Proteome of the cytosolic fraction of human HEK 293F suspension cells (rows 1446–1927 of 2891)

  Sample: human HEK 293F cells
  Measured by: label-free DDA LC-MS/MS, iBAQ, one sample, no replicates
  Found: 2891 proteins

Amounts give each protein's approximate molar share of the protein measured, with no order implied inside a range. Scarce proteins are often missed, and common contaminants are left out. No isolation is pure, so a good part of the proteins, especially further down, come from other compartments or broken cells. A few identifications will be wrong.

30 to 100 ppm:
ABI1 (Abl interactor 1); ACSL4 (Long-chain-fatty-acid--CoA ligase 4); AKAP12 (A-kinase anchor protein 12); AKT2 (RAC-beta serine/threonine-protein kinase); ARFIP1 (Arfaptin-1); ASMTL (Probable bifunctional dTTP/UTP pyrophosphatase/methyltransferase protein); ASS1 (Argininosuccinate synthase); ATG4B (Cysteine protease ATG4B); B4DLN1 (Mitochondrial dicarboxylate carrier); CARNMT1 (Carnosine N-methyltransferase); CDC5L (Cell division cycle 5-like protein); CIAO2B (Cytosolic iron-sulfur assembly component 2B); CLASP2 (CLIP-associating protein 2); COPZ1 (Coatomer subunit zeta-1); CSNK2A2 (Casein kinase II subunit alpha'); CUL5 (Cullin-5); DBR1 (Lariat debranching enzyme); DHX36 (ATP-dependent DNA/RNA helicase DHX36); DLG3 (Disks large homolog 3); DOP1B (Protein DOP1B); EIF2B5 (Translation initiation factor eIF2B subunit epsilon).
ELP4 (Elongator complex protein 4); EMC1 (ER membrane protein complex subunit 1); ERI3 (ERI1 exoribonuclease 3); FH (Fumarate hydratase, mitochondrial); FRG1 (Protein FRG1); GEMIN4 (Gem-associated protein 4); GEMIN5 (Gem-associated protein 5); GNAI2 (Guanine nucleotide-binding protein G(i) subunit alpha-2); GPN3 (GPN-loop GTPase 3); GTF2F1 (General transcription factor IIF subunit 1); HBS1L (HBS1-like protein); KIAA1143 (Uncharacterized protein KIAA1143); KIF11 (Kinesin-like protein KIF11); KIF2A (Kinesin-like protein KIF2A); LGALS3 (Galectin-3); LIG1 (DNA ligase 1); LMAN2 (Vesicular integral-membrane protein VIP36); LRRC40 (Leucine-rich repeat-containing protein 40); LRRFIP1 (Leucine-rich repeat flightless-interacting protein 1); MAP7 (Ensconsin); MAPK9/MAPK10 (Mitogen-activated protein kinase 9).
MEMO1 (Protein MEMO1); MYO6 (Unconventional myosin-VI); NCKAP1 (Nck-associated protein 1); NIT1 (Deaminated glutathione amidase); NQO2 (Ribosyldihydronicotinamide dehydrogenase [quinone]); NUDT21 (Cleavage and polyadenylation specificity factor subunit 5); NUP133 (Nuclear pore complex protein Nup133); OBI1 (ORC ubiquitin ligase 1); PANK4 (4'-phosphopantetheine phosphatase); PIH1D1 (PIH1 domain-containing protein 1); PIP4K2C (Phosphatidylinositol 5-phosphate 4-kinase type-2 gamma); PITHD1 (PITH domain-containing protein 1); PLS1 (Plastin-1); POLA1 (DNA polymerase alpha catalytic subunit); POLD2 (DNA polymerase delta subunit 2); POLR2G (DNA-directed RNA polymerase II subunit RPB7); PURB (Transcriptional regulator protein Pur-beta); RBBP9 (Serine hydrolase RBBP9); RHOC (Rho-related GTP-binding protein RhoC); RIOK2 (Serine/threonine-protein kinase RIO2); SAAL1 (Protein SAAL1).
SDHA (Succinate dehydrogenase [ubiquinone] flavoprotein subunit, mitochondrial); SETD7 (Histone-lysine N-methyltransferase SETD7); SGTA (Small glutamine-rich tetratricopeptide repeat-containing protein alpha); SKIC3 (Superkiller complex protein 3); SLC1A5 (Neutral amino acid transporter B(0)); SLC25A3 (Solute carrier family 25 member 3); SMC1A (Structural maintenance of chromosomes protein 1A); STEAP3 (Metalloreductase STEAP3); SUPT16H (FACT complex subunit SPT16); TBC1D15 (TBC1 domain family member 15); TFRC (Transferrin receptor protein 1); TMED10 (Transmembrane emp24 domain-containing protein 10); TWF2 (Twinfilin-2); UBR7 (Putative E3 ubiquitin-protein ligase UBR7); WASF2 (Actin-binding protein WASF2); WDR70 (WD repeat-containing protein 70); YIPF3 (Protein YIPF3).

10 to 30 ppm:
AARSD1 (Alanyl-tRNA editing protein Aarsd1); ABRAXAS2 (BRISC complex subunit Abraxas 2); ACAT1 (Acetyl-CoA acetyltransferase, mitochondrial); ACO1 (Cytoplasmic aconitate hydratase); ADAR (Double-stranded RNA-specific adenosine deaminase); ADPGK (ADP-dependent glucokinase); AGFG1 (Arf-GAP domain and FG repeat-containing protein 1); AGPS (Alkyldihydroxyacetonephosphate synthase, peroxisomal); AGTRAP (Type-1 angiotensin II receptor-associated protein); AKAP8L (A-kinase anchor protein 8-like); ALG8 (Dolichyl pyrophosphate Glc1Man9GlcNAc2 alpha-1,3-glucosyltransferase); AMPD2 (AMP deaminase 2); ANKFY1 (Rabankyrin-5); ANKRD17 (Ankyrin repeat domain-containing protein 17); ANXA6 (Annexin A6); APIP (Methylthioribulose-1-phosphate dehydratase); APMAP (Adipocyte plasma membrane-associated protein); APOO (MICOS complex subunit MIC26); APPL1 (DCC-interacting protein 13-alpha); ARF6 (ADP-ribosylation factor 6); ARIH2 (E3 ubiquitin-protein ligase ARIH2); ARL6IP5 (PRA1 family protein 3); ARMCX3 (Armadillo repeat-containing X-linked protein 3); ARRB1 (Beta-arrestin-1); AS3MT (Arsenite methyltransferase); ASCC3 (Activating signal cointegrator 1 complex subunit 3); ASL (Argininosuccinate lyase).
ATG5 (Autophagy protein 5); ATG7 (Ubiquitin-like modifier-activating enzyme ATG7); ATP1A1 (Sodium/potassium-transporting ATPase subunit alpha-1); ATP1B3 (Sodium/potassium-transporting ATPase subunit beta-3); ATP6V0C (V-type proton ATPase 16 kDa proteolipid subunit c); ATP6V1F (V-type proton ATPase subunit F); ATPAF1 (ATP synthase mitochondrial F1 complex assembly factor 1); BABAM1 (BRISC and BRCA1-A complex member 1); BASP1 (Brain acid soluble protein 1); BCAP31 (B-cell receptor-associated protein 31); BCAS2 (Pre-mRNA-splicing factor SPF27); BCAT2 (Branched-chain-amino-acid aminotransferase, mitochondrial); BRCC3 (Lys-63-specific deubiquitinase BRCC36); BROX (BRO1 domain-containing protein BROX); BUD23 (18S rRNA (guanine-N(7))-methyltransferase); BUD31 (Protein BUD31 homolog); C17orf75 (Protein Njmu-R1); CA8 (Carbonic anhydrase-related protein); CALD1 (Caldesmon); CAND2 (Cullin-associated NEDD8-dissociated protein 2); CAP2 (Adenylyl cyclase-associated protein 2); CASP6 (Caspase-6); CCDC47 (PAT complex subunit CCDC47); CCDC8 (Coiled-coil domain-containing protein 8); CCS (Copper chaperone for superoxide dismutase); CD276 (CD276 antigen); CDK11A/CDK11B (Cyclin-dependent kinase 11A).
CFAP20 (Cilia- and flagella-associated protein 20); CFAP298 (Cilia- and flagella-associated protein 298); CIAO1 (Probable cytosolic iron-sulfur protein assembly protein CIAO1); CLPB (Mitochondrial disaggregase); CMAS (N-acylneuraminate cytidylyltransferase); CNOT1 (CCR4-NOT transcription complex subunit 1); CNOT3 (CCR4-NOT transcription complex subunit 3); COASY (Bifunctional coenzyme A synthase); COG6 (Conserved oligomeric Golgi complex subunit 6); COMMD1 (COMM domain-containing protein 1); COMMD3 (COMM domain-containing protein 3); COMMD4 (COMM domain-containing protein 4); COMT (Catechol O-methyltransferase); COPS7A (COP9 signalosome complex subunit 7a); COQ8A (Atypical kinase COQ8A, mitochondrial); CORO7 (Coronin-7); COX5A (Cytochrome c oxidase subunit 5A, mitochondrial); COX5B (Cytochrome c oxidase subunit 5B, mitochondrial); CPSF3 (Cleavage and polyadenylation specificity factor subunit 3); CRAT (Carnitine O-acetyltransferase); CRLF3 (Cytokine receptor-like factor 3); CRTAP (Cartilage-associated protein); CRYZ (Quinone oxidoreductase); CSNK1A1/CSNK1A1L (Casein kinase I isoform alpha); CSTF1 (Cleavage stimulation factor subunit 1); CTNNA1 (Catenin alpha-1); CWF19L1 (CWF19-like protein 1).
CYB5R1 (NADH-cytochrome b5 reductase 1); CYCS (Cytochrome c); DCTD (Deoxycytidylate deaminase); DCTN4 (Dynactin subunit 4); DCUN1D1 (DCN1-like protein 1); DDAH2 (Putative hydrolase DDAH2); DDX19A (ATP-dependent RNA helicase DDX19A); DDX20 (Probable ATP-dependent RNA helicase DDX20); DDX21 (Nucleolar RNA helicase 2); DDX39A (ATP-dependent RNA helicase DDX39A); DKC1 (H/ACA ribonucleoprotein complex subunit DKC1); DLD (Dihydrolipoyl dehydrogenase, mitochondrial); DNAJA3 (DnaJ homolog subfamily A member 3, mitochondrial); DNAJB11 (DnaJ homolog subfamily B member 11); DNAJB12 (DnaJ homolog subfamily B member 12); DNAJC2 (DnaJ homolog subfamily C member 2); DNPEP (Aspartyl aminopeptidase); DPYSL5 (Dihydropyrimidinase-related protein 5); DSP (Desmoplakin); DUS1L (tRNA-dihydrouridine(16/17) synthase [NAD(P)(+)]-like); ECD (Protein ecdysoneless homolog); EFL1 (Elongation factor-like GTPase 1); EHD1 (EH domain-containing protein 1); EHHADH (Peroxisomal bifunctional enzyme); EIF2B4 (Translation initiation factor eIF2B subunit delta); EIF2D (Eukaryotic translation initiation factor 2D); EIF4E2 (Eukaryotic translation initiation factor 4E type 2).
EIF4G3 (Eukaryotic translation initiation factor 4 gamma 3); ELP2 (Elongator complex protein 2); EMD (Emerin); EMG1 (Ribosomal RNA small subunit methyltransferase NEP1); EML2 (Echinoderm microtubule-associated protein-like 2); ENAH (Protein enabled homolog); EPS15 (Epidermal growth factor receptor substrate 15); EPS15L1 (Epidermal growth factor receptor substrate 15-like 1); ERGIC1 (Endoplasmic reticulum-Golgi intermediate compartment protein 1); EXOSC3 (Exosome complex component RRP40); EXOSC7 (Exosome complex component RRP42); FAHD2A (Oxaloacetate tautomerase FAHD2A, mitochondrial); FAM118B (Protein FAM118B); FAM120A (Constitutive coactivator of PPAR-gamma-like protein 1); FAM98A (Protein FAM98A); FAM98B (Protein FAM98B); FASTKD2 (FAST kinase domain-containing protein 2, mitochondrial); FBL (rRNA 2'-O-methyltransferase fibrillarin); FBXO7 (F-box only protein 7); FLII (Protein flightless-1 homolog); FMR1 (Fragile X messenger ribonucleoprotein 1); FN3KRP (Ketosamine-3-kinase); FUBP3 (Far upstream element-binding protein 3); FUNDC2 (FUN14 domain-containing protein 2); GABPA (GA-binding protein alpha chain); GADD45GIP1 (Large ribosomal subunit protein mL64); GBF1 (Golgi-specific brefeldin A-resistance guanine nucleotide exchange factor 1).
GEMIN2 (Gem-associated protein 2); GFM1 (Elongation factor G, mitochondrial); GGA2 (ADP-ribosylation factor-binding protein GGA2); GM2A (Ganglioside GM2 activator); GMDS (GDP-mannose 4,6 dehydratase); GMNN (Geminin); GMPPB (Mannose-1-phosphate guanylyltransferase catalytic subunit beta); GNAI3 (Guanine nucleotide-binding protein G(i) subunit alpha-3); GPD1L (Glycerol-3-phosphate dehydrogenase 1-like protein); GPRASP2 (G-protein coupled receptor-associated sorting protein 2); GSTZ1 (Maleylacetoacetate isomerase); GTF2H3 (General transcription factor IIH subunit 3); GTF3C5 (General transcription factor 3C polypeptide 5); GTPBP4 (GTP-binding protein 4); GUK1 (Guanylate kinase); HDAC1 (Histone deacetylase 1); HDDC2 (5'-deoxynucleotidase HDDC2); HECTD1 (E3 ubiquitin-protein ligase HECTD1); HIF1AN (Hypoxia-inducible factor 1-alpha inhibitor); HK1 (Hexokinase-1); HMGA1 (High mobility group protein HMG-I/HMG-Y); HMGN5 (High mobility group nucleosome-binding domain-containing protein 5); HMOX1 (Heme oxygenase 1); HMOX2 (Heme oxygenase 2); HNRNPH2 (Heterogeneous nuclear ribonucleoprotein H2); HSD17B12 (Very-long-chain 3-oxoacyl-CoA reductase); HSDL1 (Inactive hydroxysteroid dehydrogenase-like protein 1).
HTATSF1 (17S U2 SnRNP complex component HTATSF1); HYOU1 (Hypoxia up-regulated protein 1); IAH1 (Isoamyl acetate-hydrolyzing esterase 1 homolog); IL18R1 (Interleukin-18 receptor 1); ILKAP (Integrin-linked kinase-associated serine/threonine phosphatase 2C); IPO11 (Importin-11); IRF2BP2 (Interferon regulatory factor 2-binding protein 2); ISCA1 (Iron-sulfur cluster assembly 1 homolog, mitochondrial); ITM2B (Integral membrane protein 2B); ITSN2 (Intersectin-2); JMJD6 (Bifunctional arginine demethylase and lysyl-hydroxylase JMJD6); KCMF1 (E3 ubiquitin-protein ligase KCMF1); KLC4 (Kinesin light chain 4); KNSTRN (Small kinetochore-associated protein); KTN1 (Kinectin); KYAT3 (Kynurenine--oxoglutarate transaminase 3); LACTB2 (Endoribonuclease LACTB2); LAMP1 (Lysosome-associated membrane glycoprotein 1); LAMP2 (Lysosome-associated membrane glycoprotein 2); LAMTOR1 (Ragulator complex protein LAMTOR1); LAMTOR3 (Ragulator complex protein LAMTOR3); LANCL2 (LanC-like protein 2); LARP4 (La-related protein 4); LMNB1 (Lamin-B1); LRBA (Lipopolysaccharide-responsive and beige-like anchor protein); LSM14A (Protein LSM14 homolog A); LYPLA2 (Acyl-protein thioesterase 2).
LYPLAL1 (Lysophospholipase-like protein 1); MACF1 (Microtubule-actin cross-linking factor 1, isoforms 1/2/3/4/5); MAGED1 (Melanoma-associated antigen D1); MAGT1 (Dolichyl-diphosphooligosaccharide--protein glycosyltransferase subunit MAGT1); MAP2K4 (Dual specificity mitogen-activated protein kinase kinase 4); MAPK14 (Mitogen-activated protein kinase 14); METAP1 (Methionine aminopeptidase 1); METTL3 (N(6)-adenosine-methyltransferase catalytic subunit METTL3); MMS19 (MMS19 nucleotide excision repair protein homolog); MORF4L2 (Mortality factor 4-like protein 2); MPP2 (MAGUK p55 subfamily member 2); MRPL11 (Large ribosomal subunit protein uL11m); MRPL19 (Large ribosomal subunit protein bL19m); MRPL45 (Large ribosomal subunit protein mL45); MRPS10 (Small ribosomal subunit protein uS10m); MTCH1 (Mitochondrial carrier homolog 1); MVD (Diphosphomevalonate decarboxylase); MVK (Mevalonate kinase); MYH14 (Myosin-14); NAA20 (N-alpha-acetyltransferase 20); NAA25 (N-alpha-acetyltransferase 25, NatB auxiliary subunit); NCBP2 (Nuclear cap-binding protein subunit 2); NCR3LG1 (Natural cytotoxicity triggering receptor 3 ligand 1); NDRG2 (Protein NDRG2); NDUFA6 (NADH dehydrogenase [ubiquinone] 1 alpha subcomplex subunit 6); NDUFS1 (NADH-ubiquinone oxidoreductase 75 kDa subunit, mitochondrial); NDUFS3 (NADH dehydrogenase [ubiquinone] iron-sulfur protein 3, mitochondrial).
NELFCD (Negative elongation factor C/D); NEMF (Ribosome quality control complex subunit NEMF); NES (Nestin); NHERF2 (Na(+)/H(+) exchange regulatory cofactor NHE-RF2); NIFK (MKI67 FHA domain-interacting nucleolar phosphoprotein); NOB1 (RNA-binding protein NOB1); NOPCHAP1 (NOP protein chaperone 1); NPC2 (NPC intracellular cholesterol transporter 2); NR2C2AP (Nuclear receptor 2C2-associated protein); NRAS (GTPase NRas); NRBP1 (Nuclear receptor-binding protein); NT5C (5'(3')-deoxyribonucleotidase, cytosolic type); NT5C2 (Cytosolic purine 5'-nucleotidase); NUDT15 (Nucleotide triphosphate diphosphatase NUDT15); NUDT9 (ADP-ribose pyrophosphatase, mitochondrial); OPA1 (Dynamin-like GTPase OPA1, mitochondrial); OSBPL2 (Oxysterol-binding protein-related protein 2); OXNAD1 (Oxidoreductase NAD-binding domain-containing protein 1); P3H4 (Endoplasmic reticulum protein SC65); P4HA1 (Prolyl 4-hydroxylase subunit alpha-1); PABIR2 (PABIR family member 2); PAK4 (Serine/threonine-protein kinase PAK 4); PAPOLA (Poly(A) polymerase alpha); PAWR (PRKC apoptosis WT1 regulator protein); PCM1 (Pericentriolar material 1 protein); PCYOX1 (Prenylcysteine oxidase 1); PCYT1A/PCYT1B (Choline-phosphate cytidylyltransferase A).
PCYT2 (Ethanolamine-phosphate cytidylyltransferase); PDCD2L (Programmed cell death protein 2-like); PDLIM3 (PDZ and LIM domain protein 3); PDXDC1 (Pyridoxal-dependent decarboxylase domain-containing protein 1); PELO (Protein pelota homolog); PES1 (Pescadillo homolog); PFDN5 (Prefoldin subunit 5); PHAX (Phosphorylated adapter RNA export protein); PHF6 (PHD finger protein 6); PHKB (Phosphorylase b kinase regulatory subunit beta); PKN1 (Serine/threonine-protein kinase N1); PKN2 (Serine/threonine-protein kinase N2); PLCG1 (1-phosphatidylinositol 4,5-bisphosphate phosphodiesterase gamma-1); PLOD3 (Multifunctional procollagen lysine hydroxylase and glycosyltransferase LH3); PMVK (Phosphomevalonate kinase); POLA2 (DNA polymerase alpha subunit B); POLD3 (DNA polymerase delta subunit 3); POLR2B (DNA-directed RNA polymerase II subunit RPB2); POLR3F (DNA-directed RNA polymerase III subunit RPC6); PPA2 (Inorganic pyrophosphatase 2, mitochondrial); PPFIA1 (Liprin-alpha-1); PPP4R2 (Serine/threonine-protein phosphatase 4 regulatory subunit 2); PRKAA2/PRKAA1 (5'-AMP-activated protein kinase catalytic subunit alpha-2); PRKAB1 (5'-AMP-activated protein kinase subunit beta-1); PSME4 (Proteasome activator complex subunit 4); PSMG4 (Proteasome assembly chaperone 4); PSPC1 (Paraspeckle component 1).
PSPH (Phosphoserine phosphatase); PTER (N-acetyltaurine hydrolase); PTGR2 (Prostaglandin reductase 2); PTS (6-pyruvoyl tetrahydrobiopterin synthase); PUM1 (Pumilio homolog 1); QTRT1 (Queuine tRNA-ribosyltransferase catalytic subunit 1); RAB11FIP1 (Rab11 family-interacting protein 1); RAB13 (Ras-related protein Rab-13); RAB21 (Ras-related protein Rab-21); RAB2A (Ras-related protein Rab-2A); RAB32 (Ras-related protein Rab-32); RAB9A (Ras-related protein Rab-9A); RABGGTB (Geranylgeranyl transferase type-2 subunit beta); RABL6 (Rab-like protein 6); RALY (RNA-binding protein Raly); RANBP2 (E3 SUMO-protein ligase RanBP2); RANBP9 (Ran-binding protein 9); RAP1GDS1 (Rap1 GTPase-GDP dissociation stimulator 1); RBM14 (RNA-binding protein 14); RBM22 (Pre-mRNA-splicing factor RBM22); RBM26 (RNA-binding protein 26); REEP5 (Receptor expression-enhancing protein 5); RER1 (Protein RER1); RFC3 (Replication factor C subunit 3); RIC8A (Chaperone Ric-8A); RINT1 (RAD50-interacting protein 1); RIOK1 (Serine/threonine-protein kinase RIO1).
RIPK1 (Receptor-interacting serine/threonine-protein kinase 1); RNF114 (E3 ubiquitin-protein ligase RNF114); RNF20 (E3 ubiquitin-protein ligase BRE1A); RNF5 (E3 ubiquitin-protein ligase RNF5); RPS6KA1 (Ribosomal protein S6 kinase alpha-1); RPS6KB1 (Ribosomal protein S6 kinase beta-1); RRAGA/RRAGB (Ras-related GTP-binding protein A); RRAGC/RRAGD (Ras-related GTP-binding protein C); RSU1 (Ras suppressor protein 1); RTF1 (RNA polymerase-associated protein RTF1 homolog); RTN1 (Reticulon-1); RTN3 (Reticulon-3); RUFY1 (RUN and FYVE domain-containing protein 1); RWDD4 (RWD domain-containing protein 4); SAP18 (Histone deacetylase complex subunit SAP18); SCAMP1 (Secretory carrier-associated membrane protein 1); SCLY (Selenocysteine lyase); SCRN3 (Secernin-3); SCYL1 (N-terminal kinase-like protein); SDF2L1 (Stromal cell-derived factor 2-like protein 1); SEC23B (Protein transport protein Sec23B); SEC24A (Protein transport protein Sec24A); SEC24C (Protein transport protein Sec24C); SEH1L (Nucleoporin SEH1); SELENBP1 (Methanethiol oxidase); SELENOF (Selenoprotein F); SF3A2 (Splicing factor 3A subunit 2).
SGSH (N-sulphoglucosamine sulphohydrolase); SHMT2 (Serine hydroxymethyltransferase, mitochondrial); SHPK (Sedoheptulokinase); SLBP (Histone RNA hairpin-binding protein); SLC16A1 (Monocarboxylate transporter 1); SLC25A20 (Mitochondrial carnitine/acylcarnitine carrier protein); SLC2A1 (Solute carrier family 2, facilitated glucose transporter member 1); SLC4A1AP (Kanadaptin); SLFN11 (Schlafen family member 11); SMAD2 (Mothers against decapentaplegic homolog 2); SMG8 (Nonsense-mediated mRNA decay factor SMG8); SMYD5 (Protein-lysine N-trimethyltransferase SMYD5); SNRNP40 (U5 small nuclear ribonucleoprotein 40 kDa protein); SNRPA (U1 small nuclear ribonucleoprotein A); SNX12 (Sorting nexin-12); SORT1 (Sortilin); SRPRA (Signal recognition particle receptor subunit alpha); SRSF10/SRSF12 (Serine/arginine-rich splicing factor 10); SRSF4 (Serine/arginine-rich splicing factor 4); SRSF9 (Serine/arginine-rich splicing factor 9); STK39 (STE20/SPS1-related proline-alanine-rich protein kinase); STUB1 (E3 ubiquitin-protein ligase CHIP); STX12 (Syntaxin-12); SUCLG2 (Succinate--CoA ligase [GDP-forming] subunit beta, mitochondrial); SV2A (Synaptic vesicle glycoprotein 2A); SYF2 (Pre-mRNA-splicing factor SYF2); TAB1 (TGF-beta-activated kinase 1 and MAP3K7-binding protein 1).
TAF15 (TATA-binding protein-associated factor 2N); TBC1D10A (TBC1 domain family member 10A); TBC1D4 (TBC1 domain family member 4); TBRG4 (FAST kinase domain-containing protein 4); TCEAL1 (Transcription elongation factor A protein-like 1); TCERG1 (Transcription elongation regulator 1); TDRD3 (Tudor domain-containing protein 3); TECR (Very-long-chain enoyl-CoA reductase); TELO2 (Telomere length regulation protein TEL2 homolog); THOC3 (THO complex subunit 3); TMCO1 (Calcium load-activated calcium channel); TMED1 (Transmembrane emp24 domain-containing protein 1); TMED5 (Transmembrane emp24 domain-containing protein 5); TMED7 (Transmembrane emp24 domain-containing protein 7); TMEM167A (Protein kish-A); TNPO2 (Transportin-2); TOLLIP (Toll-interacting protein); TOM1 (Target of Myb1 membrane trafficking protein); TOP1 (DNA topoisomerase 1); TP53 (Cellular tumor antigen p53); TPM3 (Tropomyosin 3); TPM4 (Tropomyosin alpha-4 chain); TRAPPC2L (Trafficking protein particle complex subunit 2-like protein); TRIOBP (TRIO and F-actin-binding protein); TRMT11 (tRNA (guanine(10)-N(2))-methyltransferase TRMT11); TRMT6 (tRNA (adenine(58)-N(1))-methyltransferase non-catalytic subunit TRM6); TRUB1 (Pseudouridylate synthase TRUB1).
TSPAN3 (Tetraspanin-3); TSPAN6 (Tetraspanin-6); TTC5 (Tetratricopeptide repeat protein 5); TUT4 (Terminal uridylyltransferase 4); UBE2C (Ubiquitin-conjugating enzyme E2 C); UBE3C (Ubiquitin-protein ligase E3C); UBQLN4 (Ubiquilin-4); UBR4 (E3 ubiquitin-protein ligase UBR4); UPF3B (Regulator of nonsense transcripts 3B); VAMP7 (Vesicle-associated membrane protein 7); VAPA (Vesicle-associated membrane protein-associated protein A); VPS25 (Vacuolar protein-sorting-associated protein 25); WDHD1 (WD repeat and HMG-box DNA-binding protein 1); WDR26 (WD repeat-containing protein 26); WDR75 (WD repeat-containing protein 75); WDR82 (WD repeat-containing protein 82); WFS1 (Wolframin); WIPI2 (WD repeat domain phosphoinositide-interacting protein 2); YJU2 (Splicing factor YJU2); ZC3HAV1 (Zinc finger CCCH-type antiviral protein 1); ZFAND6 (AN1-type zinc finger protein 6); ZNF330 (Zinc finger protein 330); ZNG1B/ZNG1A/ZNG1E/… (Zinc-regulated GTPase metalloprotein activator 1B); ZW10 (Centromere/kinetochore protein zw10 homolog).